Probable peptidoglycan glycosyltransferase FtsW (ftsW), Bacillus subtilis

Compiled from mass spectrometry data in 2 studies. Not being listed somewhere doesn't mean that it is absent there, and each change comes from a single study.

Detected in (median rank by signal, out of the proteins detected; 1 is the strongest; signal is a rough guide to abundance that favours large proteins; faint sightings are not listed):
- cultured cells	#1200 of 2200 (1 study)

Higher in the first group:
- Bacillus subtilis PY79 wild-type cells; 3% ethanol (60 min) vs untreated: quantified only in WT ethanol (n=3)
- Bacillus subtilis PY79 cells with clean deletion of rsbRA-rsbS and all other stressosome components; 3% ethanol (60 min) vs untreated, in stressosome deletion strain: quantified only in Deletion ethanol (n=3)
- Bacillus subtilis PY79 cells with stop codons in rsbRA and rsbS and deletion of other stressosome components; 3% ethanol (60 min) vs untreated, in rsbRA/rsbS stop-codon strain: quantified only in Stop ethanol (n=3)